Proteins in nucleoplasm extracts of human HEK293 cells expressing myc-tagged SRSF2 (1 to 167 of 4013)

HEK293 cells transiently expressing myc-tagged SRSF2, a serine/arginine-rich splicing factor, were fractionated, and the nucleoplasm was taken as the high-salt extract of nuclei. Portions were incubated with or without calf intestinal alkaline phosphatase, which strips phosphate groups from proteins. They were then ultracentrifuged into detergent-soluble supernatant and insoluble pellet fractions. This page pools all treatments and both fractions to show what the extract contains overall.

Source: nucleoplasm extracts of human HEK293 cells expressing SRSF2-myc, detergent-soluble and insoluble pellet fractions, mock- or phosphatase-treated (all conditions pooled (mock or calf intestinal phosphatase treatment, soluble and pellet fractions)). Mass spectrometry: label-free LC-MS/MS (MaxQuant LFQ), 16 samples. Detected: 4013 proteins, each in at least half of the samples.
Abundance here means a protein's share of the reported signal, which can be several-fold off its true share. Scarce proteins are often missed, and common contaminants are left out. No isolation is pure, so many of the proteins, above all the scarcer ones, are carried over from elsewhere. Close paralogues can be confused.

Nucleophosmin (NPM1) [P06748]: 3.9%, annotated in: nucleus and nucleolus; Actin, cytoplasmic 2 (ACTG1) [P63261]: 1.9%, annotated in: cytoplasm and cytoskeleton; Splicing factor, proline- and glutamine-rich (SFPQ) [P23246]: 1%, annotated in: nucleus and cytoplasm; Poly [ADP-ribose] polymerase 1 (PARP1) [P09874]: 0.85%, annotated in: chromosome and nucleus; Complement component 1 Q subcomponent-binding protein, mitochondrial (C1QBP) [Q07021]: 0.81%, annotated in: mitochondrion and nucleus; Malate dehydrogenase, mitochondrial (MDH2) [P40926]: 0.81%, annotated in: mitochondrion; Histone H1.4 (H1-4) [P10412]: 0.78%, annotated in: nucleus and chromosome; Nucleolin (NCL) [P19338]: 0.72%, annotated in: nucleus and nucleolus; Heterogeneous nuclear ribonucleoprotein D0 (HNRNPD) [Q14103]: 0.68%, annotated in: nucleus and cytoplasm; Elongation factor 1-alpha 1 (EEF1A1/EEF1A1P5) [P68104]: 0.66%, annotated in: cytoplasm and nucleus; 60 kDa heat shock protein, mitochondrial (HSPD1) [P10809]: 0.61%, annotated in: mitochondrion; Heterogeneous nuclear ribonucleoprotein A1 (HNRNPA1/HNRNPA1L2) [P09651]: 0.61%, annotated in: nucleus and cytoplasm; Glyceraldehyde-3-phosphate dehydrogenase (GAPDH) [P04406]: 0.6%, annotated in: cytoplasm and cytosol; Heterogeneous nuclear ribonucleoprotein K (HNRNPK) [P61978]: 0.6%, annotated in: cytoplasm and nucleus; Non-POU domain-containing octamer-binding protein (NONO) [Q15233]: 0.58%, annotated in: nucleus and nucleolus; Heterogeneous nuclear ribonucleoproteins A2/B1 (HNRNPA2B1) [P22626]: 0.58%, annotated in: nucleus and nucleoplasm; Peptidyl-prolyl cis-trans isomerase A (PPIA) [P62937]: 0.54%, annotated in: cytoplasm and secreted; Endoplasmin (HSP90B1) [P14625]: 0.53%, annotated in: endoplasmic reticulum and sarcoplasmic reticulum lumen; Heat shock 70 kDa protein 1A (HSPA1A) [P0DMV8]: 0.51%, annotated in: cytoplasm and nucleus; Spliceosome RNA helicase DDX39B (DDX39B) [Q13838]: 0.5%, annotated in: nucleus and cytoplasm; Heat shock protein HSP 90-alpha (HSP90AA1) [P07900]: 0.47%, annotated in: nucleus and cytoplasm; 14-3-3 protein epsilon (YWHAE) [P62258]: 0.47%, annotated in: nucleus and cytoplasm; 10 kDa heat shock protein, mitochondrial (HSPE1) [P61604]: 0.45%, annotated in: mitochondrion; Heat shock cognate 71 kDa protein (HSPA8) [P11142]: 0.43%, annotated in: cytoplasm and melanosome; Citrate synthase, mitochondrial (CS) [O75390]: 0.39%, annotated in: mitochondrion; Polypyrimidine tract-binding protein 1 (PTBP1) [P26599]: 0.39%, annotated in: nucleus; Heterogeneous nuclear ribonucleoprotein U (HNRNPU) [Q00839]: 0.39%, annotated in: nucleus and chromosome; Small ubiquitin-related modifier 2 (SUMO2/SUMO4/SUMO3) [P61956]: 0.37%, annotated in: nucleus and pml body.
Enhancer of rudimentary homolog (ERH) [P84090]: 0.37%, annotated in: nucleus; Stress-70 protein, mitochondrial (HSPA9) [P38646]: 0.37%, annotated in: mitochondrion and nucleus; KH domain-containing, RNA-binding, signal transduction-associated protein 1 (KHDRBS1) [Q07666]: 0.36%, annotated in: nucleus and cytoplasm; GTP-binding nuclear protein Ran (RAN) [P62826]: 0.34%, annotated in: nucleus and cytoplasm; Heterogeneous nuclear ribonucleoproteins C1/C2 (HNRNPC) [P07910]: 0.34%, annotated in: nucleus; Protein SET (SET) [Q01105]: 0.33%, annotated in: cytoplasm and cytosol; 14-3-3 protein zeta/delta (YWHAZ) [P63104]: 0.33%, annotated in: cytoplasm and melanosome; Cytochrome c (CYCS) [P99999]: 0.32%, annotated in: mitochondrion; Thioredoxin (TXN) [P10599]: 0.3%, annotated in: nucleus and cytoplasm; Cleavage and polyadenylation specificity factor subunit 7 (CPSF7) [Q8N684]: 0.29%, annotated in: nucleus and cytoplasm; Far upstream element-binding protein 2 (KHSRP) [Q92945]: 0.29%, annotated in: nucleus and cytoplasm; Heterogeneous nuclear ribonucleoprotein H (HNRNPH1) [P31943]: 0.28%, annotated in: nucleus and nucleoplasm; Heat shock protein HSP 90-beta (HSP90AB1) [P08238]: 0.26%, annotated in: cytoplasm and melanosome; Small nuclear ribonucleoprotein Sm D3 (SNRPD3) [P62318]: 0.26%, annotated in: cytoplasm and cytosol; Cofilin-1 (CFL1) [P23528]: 0.25%, annotated in: nucleus and cytoplasm; Heterogeneous nuclear ribonucleoprotein A3 (HNRNPA3) [P51991]: 0.25%, annotated in: nucleus; RNA-binding protein FUS (FUS) [P35637]: 0.25%, annotated in: nucleus; L-lactate dehydrogenase A chain (LDHA) [P00338]: 0.25%, annotated in: cytoplasm; Small ribosomal subunit protein uS2 (RPSA) [P08865]: 0.25%, annotated in: cell membrane and cytoplasm; Probable ATP-dependent RNA helicase DDX17 (DDX17) [Q92841]: 0.24%, annotated in: nucleus and nucleolus; Single-stranded DNA-binding protein, mitochondrial (SSBP1) [Q04837]: 0.24%, annotated in: mitochondrion; Tubulin alpha-1B chain (TUBA1B/TUBA4A) [P68363]: 0.24%, annotated in: cytoplasm and cytoskeleton; Profilin-1 (PFN1) [P07737]: 0.24%, annotated in: cytoplasm and cytoskeleton; Serine/arginine-rich splicing factor 3 (SRSF3) [P84103]: 0.24%, annotated in: nucleus and cytoplasm; Ubiquitin-60S ribosomal protein L40 (Ubiquitin-60S) [M0R2S1]: 0.23%; Eukaryotic initiation factor 4A-I (EIF4A1) [P60842]: 0.23%, annotated in: cytoplasm and perinuclear region; SERPINE1 mRNA-binding protein 1 (SERBP1) [Q8NC51]: 0.22%, annotated in: cytoplasm and nucleus; Adenylate kinase 2, mitochondrial (AK2) [P54819]: 0.22%, annotated in: mitochondrion.
Eukaryotic translation initiation factor 5A-1 (EIF5A/EIF5AL1) [P63241]: 0.22%, annotated in: cytoplasm and nucleus; Thioredoxin-dependent peroxide reductase, mitochondrial (PRDX3) [P30048]: 0.22%, annotated in: mitochondrion and cytoplasm; THO complex subunit 4 (ALYREF) [Q86V81]: 0.22%, annotated in: nucleus and cytoplasm; Serine/arginine-rich splicing factor 7 (SRSF7) [Q16629]: 0.22%, annotated in: nucleus and cytoplasm; Large ribosomal subunit protein P2 (RPLP2) [P05387]: 0.22%; Tubulin beta chain (TUBB) [P07437]: 0.22%, annotated in: cytoplasm and cytoskeleton; Peroxiredoxin-1 (PRDX1) [Q06830]: 0.21%, annotated in: cytoplasm and melanosome; Small ribosomal subunit protein RACK1 (RACK1) [P63244]: 0.21%, annotated in: cell membrane and cytoplasm; Serine/arginine-rich splicing factor 1 (SRSF1) [Q07955]: 0.21%, annotated in: cytoplasm and nucleus; Dynein light chain 1, cytoplasmic (DYNLL1) [P63167]: 0.2%, annotated in: cytoplasm and cytoskeleton; Poly(rC)-binding protein 2 (PCBP2) [Q15366]: 0.2%, annotated in: nucleus and cytoplasm; Histone-binding protein RBBP4 (RBBP4) [Q09028]: 0.2%, annotated in: nucleus and chromosome; Protein DEK (DEK) [P35659]: 0.2%, annotated in: nucleus; Heterogeneous nuclear ribonucleoprotein A/B (HNRNPAB) [Q99729]: 0.2%, annotated in: nucleus and cytoplasm; Ubiquitin carboxyl-terminal hydrolase 47 (USP47) [Q96K76]: 0.2%, annotated in: cytoplasm; Small ribosomal subunit protein eS7 (RPS7) [P62081]: 0.2%, annotated in: cytoplasm and cytoskeleton; Heterogeneous nuclear ribonucleoprotein M (HNRNPM) [P52272]: 0.19%, annotated in: nucleus and nucleolus; Pre-mRNA-processing factor 19 (PRPF19) [Q9UMS4]: 0.19%, annotated in: nucleus and nucleoplasm; Serine/arginine-rich splicing factor 2 (SRSF2) [Q01130]: 0.19%, annotated in: nucleus and nucleoplasm; Heterogeneous nuclear ribonucleoprotein L (HNRNPL) [P14866]: 0.19%, annotated in: nucleus and nucleoplasm; Alpha-enolase (ENO1) [P06733]: 0.18%, annotated in: cytoplasm and cell membrane; Endoplasmic reticulum chaperone BiP (HSPA5) [P11021]: 0.18%, annotated in: endoplasmic reticulum and melanosome; Small nuclear ribonucleoprotein Sm D2 (SNRPD2) [P62316]: 0.18%, annotated in: cytoplasm and cytosol; Far upstream element-binding protein 1 (FUBP1) [Q96AE4]: 0.18%, annotated in: nucleus; Tropomyosin alpha-3 chain (TPM3) [P06753]: 0.18%, annotated in: cytoplasm and cytoskeleton; Protein disulfide-isomerase A3 (PDIA3) [P30101]: 0.17%, annotated in: endoplasmic reticulum and melanosome; Alpha-actinin-4 (ACTN4) [O43707]: 0.17%, annotated in: nucleus and cytoplasm; Ran-specific GTPase-activating protein (RANBP1) [P43487]: 0.17%.
Creatine kinase U-type, mitochondrial (CKMT1A) [P12532]: 0.17%, annotated in: mitochondrion; U1 small nuclear ribonucleoprotein C (SNRPC) [P09234]: 0.17%, annotated in: nucleus; DNA-dependent protein kinase catalytic subunit (PRKDC) [P78527]: 0.17%, annotated in: nucleus and nucleolus; Creatine kinase B-type (CKB) [P12277]: 0.16%, annotated in: cytoplasm and cytosol; Elongation factor 1-beta (EEF1B2) [P24534]: 0.16%; Plastin-3 (PLS3) [P13797]: 0.16%, annotated in: cytoplasm; ATP-dependent RNA helicase DDX3X (DDX3X) [O00571]: 0.16%, annotated in: cell membrane and nucleus; Pyruvate kinase PKM (PKM) [P14618]: 0.16%, annotated in: cytoplasm and nucleus; Small ribosomal subunit protein uS11 (RPS14) [P62263]: 0.16%, annotated in: cytoplasm and nucleus; Regulator of chromosome condensation (RCC1) [P18754]: 0.16%, annotated in: nucleus and chromosome; X-ray repair cross-complementing protein 6 (XRCC6) [P12956]: 0.16%, annotated in: nucleus and chromosome; Small ribosomal subunit protein eS19 (RPS19) [P39019]: 0.15%, annotated in: cytoplasm and nucleus; Staphylococcal nuclease domain-containing protein 1 (SND1) [Q7KZF4]: 0.15%, annotated in: cytoplasm and nucleus; Small ribosomal subunit protein eS28 (RPS28) [P62857]: 0.15%, annotated in: cytoplasm and cytosol; Transitional endoplasmic reticulum ATPase (VCP) [P55072]: 0.15%, annotated in: cytoplasm and cytosol; Nesprin-1 (SYNE1) [Q8NF91]: 0.15%, annotated in: nucleus and cytoplasm; Calmodulin-3 (CALM3) [P0DP25]: 0.15%, annotated in: cytoplasm and cytoskeleton; Small ribosomal subunit protein eS17 (RPS17) [P08708]: 0.15%, annotated in: cytoplasm and nucleus; Calreticulin (CALR) [P27797]: 0.15%, annotated in: endoplasmic reticulum and cytoplasm; SAP domain-containing ribonucleoprotein (SARNP) [P82979]: 0.15%, annotated in: nucleus; ATP synthase F(1) complex subunit beta, mitochondrial (ATP5F1B) [P06576]: 0.15%, annotated in: mitochondrion; Fructose-bisphosphate aldolase A (ALDOA) [P04075]: 0.15%, annotated in: cytoplasm and myofibril; Small nuclear ribonucleoprotein E (SNRPE) [P62304]: 0.15%, annotated in: cytoplasm and cytosol; Ras-related protein Rab-6A (RAB6A) [P20340]: 0.15%, annotated in: Golgi and cytoplasmic vesicle; Calnexin (CANX) [P27824]: 0.15%, annotated in: endoplasmic reticulum and mitochondrion; Zinc finger protein 346 (ZNF346) [Q9UL40]: 0.14%, annotated in: nucleus and nucleolus; Leucine-rich PPR motif-containing protein, mitochondrial (LRPPRC) [P42704]: 0.14%, annotated in: mitochondrion and nucleus; Small ribosomal subunit protein eS10 (RPS10) [P46783]: 0.14%, annotated in: cytoplasm and nucleus.
Pyruvate dehydrogenase E1 component subunit beta, mitochondrial (PDHB) [P11177]: 0.14%, annotated in: mitochondrion; Small ribosomal subunit protein uS3 (RPS3) [P23396]: 0.14%, annotated in: cytoplasm and nucleus; ATP synthase F(1) complex subunit alpha, mitochondrial (ATP5F1A) [P25705]: 0.14%, annotated in: mitochondrion and cell membrane; Small ribosomal subunit protein eS12 (RPS12) [P25398]: 0.14%, annotated in: cytoplasm and nucleus; Serine hydroxymethyltransferase, mitochondrial (SHMT2) [P34897]: 0.14%, annotated in: mitochondrion and cytoplasm; Leucine-rich repeat-containing protein 59 (LRRC59) [Q96AG4]: 0.14%, annotated in: microsome membrane and endoplasmic reticulum; SRA stem-loop-interacting RNA-binding protein, mitochondrial (SLIRP) [Q9GZT3]: 0.14%, annotated in: mitochondrion and nucleus; Elongation factor 2 (EEF2) [P13639]: 0.13%, annotated in: cytoplasm and nucleus; Elongation factor 1-gamma (EEF1G) [P26641]: 0.13%; Nucleoside diphosphate kinase B (NME2) [P22392]: 0.13%, annotated in: cytoplasm and cell projection; Large ribosomal subunit protein eL22 (RPL22) [P35268]: 0.13%, annotated in: cytoplasm; L-lactate dehydrogenase B chain (LDHB) [P07195]: 0.13%, annotated in: cytoplasm and mitochondrion; RuvB-like 1 (RUVBL1) [Q9Y265]: 0.13%, annotated in: nucleus and nucleoplasm; Acetyl-CoA acetyltransferase, mitochondrial (ACAT1) [P24752]: 0.13%, annotated in: mitochondrion; Heterogeneous nuclear ribonucleoprotein D-like (HNRNPDL) [O14979]: 0.13%, annotated in: nucleus and cytoplasm; Nucleolar and coiled-body phosphoprotein 1 (NOLC1) [Q14978]: 0.13%, annotated in: nucleus and nucleolus; Poly(U)-binding-splicing factor PUF60 (PUF60) [Q9UHX1]: 0.13%, annotated in: nucleus; Proliferation-associated protein 2G4 (PA2G4) [Q9UQ80]: 0.13%, annotated in: cytoplasm and nucleus; Caprin-1 (CAPRIN1) [Q14444]: 0.13%, annotated in: cytoplasm and cytoplasmic ribonucleoprotein granule; Small ribosomal subunit protein eS25 (RPS25) [P62851]: 0.13%, annotated in: cytoplasm; MARCKS-related protein (MARCKSL1) [P49006]: 0.13%, annotated in: cytoplasm and cytoskeleton; Elongation factor Tu, mitochondrial (TUFM) [P49411]: 0.13%, annotated in: mitochondrion; Treacle protein (TCOF1) [Q13428]: 0.13%, annotated in: nucleus and nucleolus; Membrane-associated progesterone receptor component 1 (PGRMC1) [O00264]: 0.13%, annotated in: microsome membrane and smooth endoplasmic reticulum membrane; Splicing factor U2AF 35 kDa subunit (U2AF1) [Q01081]: 0.13%, annotated in: nucleus; RNA-binding protein 8A (RBM8A) [Q9Y5S9]: 0.13%, annotated in: nucleus and cytoplasm; PC4 and SFRS1-interacting protein (PSIP1) [O75475]: 0.12%, annotated in: nucleus; Ras GTPase-activating protein-binding protein 1 (G3BP1) [Q13283]: 0.12%, annotated in: cytoplasm and cytosol.
Histone deacetylase 1 (HDAC1) [Q13547]: 0.12%, annotated in: nucleus; Small nuclear ribonucleoprotein Sm D1 (SNRPD1) [P62314]: 0.12%, annotated in: cytoplasm and cytosol; Coronin-1A (CORO1A) [P31146]: 0.12%, annotated in: cytoplasm and cytoskeleton; Splicing factor 3B subunit 3 (SF3B3) [Q15393]: 0.12%, annotated in: nucleus; 14-3-3 protein theta (YWHAQ) [P27348]: 0.12%, annotated in: cytoplasm; Small ribosomal subunit protein uS10 (RPS20) [P60866]: 0.12%, annotated in: cytoplasm; Mitochondrial import inner membrane translocase subunit Tim13 (TIMM13) [Q9Y5L4]: 0.12%, annotated in: mitochondrion; Small ribosomal subunit protein eS21 (RPS21) [P63220]: 0.12%, annotated in: cytoplasm and cytosol; Heat shock protein 75 kDa, mitochondrial (TRAP1) [Q12931]: 0.12%, annotated in: mitochondrion; Mitotic checkpoint protein BUB3 (BUB3) [O43684]: 0.12%, annotated in: nucleus and chromosome; DNA repair nuclease/redox regulator APEX1 (APEX1) [P27695]: 0.12%, annotated in: nucleus and nucleolus; 14-3-3 protein beta/alpha (YWHAB) [P31946]: 0.12%, annotated in: cytoplasm and melanosome; X-ray repair cross-complementing protein 5 (XRCC5) [P13010]: 0.12%, annotated in: nucleus and nucleolus; G-rich sequence factor 1 (GRSF1) [Q12849]: 0.12%, annotated in: mitochondrion and cytoplasm; Polyadenylate-binding protein 1 (PABPC1) [P11940]: 0.11%, annotated in: cytoplasm and stress granule; Eukaryotic initiation factor 4A-III (EIF4A3) [P38919]: 0.11%, annotated in: nucleus and cytoplasm; Apoptosis-inducing factor 1, mitochondrial (AIFM1) [O95831]: 0.11%, annotated in: mitochondrion and cytoplasm; DNA replication licensing factor MCM4 (MCM4) [P33991]: 0.11%, annotated in: nucleus and chromosome; High mobility group protein B1 (HMGB1/HMGB1P1) [P09429]: 0.11%, annotated in: nucleus and chromosome; 3-hydroxyacyl-CoA dehydrogenase type-2 (HSD17B10) [Q99714]: 0.11%, annotated in: mitochondrion; Serine/threonine-protein phosphatase PP1-alpha catalytic subunit (PPP1CA) [P62136]: 0.11%, annotated in: cytoplasm and nucleus; Heterogeneous nuclear ribonucleoprotein R (HNRNPR) [O43390]: 0.11%, annotated in: nucleus and microsome; ATPase inhibitor, mitochondrial (ATP5IF1) [Q9UII2]: 0.11%, annotated in: mitochondrion; DnaJ homolog subfamily C member 8 (DNAJC8) [O75937]: 0.11%, annotated in: nucleus; Pyruvate dehydrogenase E1 component subunit alpha, somatic form, mitochondrial (PDHA1) [P08559]: 0.11%, annotated in: mitochondrion; Signal recognition particle 9 kDa protein (SRP9) [P49458]: 0.11%, annotated in: cytoplasm; Large ribosomal subunit protein uL11 (RPL12) [P30050]: 0.11%, annotated in: cytoplasm.

Abundant nuclear proteins lead the list, including nucleophosmin, nucleolin, SFPQ, NONO, PARP1 and several hnRNPs (A1, A2/B1, D0, K, U, C). Mitochondrial matrix proteins such as MDH2, HSPD1, HSPE1, citrate synthase and C1QBP also rank highly, along with cytosolic proteins such as GAPDH and PPIA. This crude extract therefore carries material from outside the nucleus. Values are each protein's share of the total signal, not absolute amounts. The 16 samples are four replicate preparations of one cell line in each of four conditions.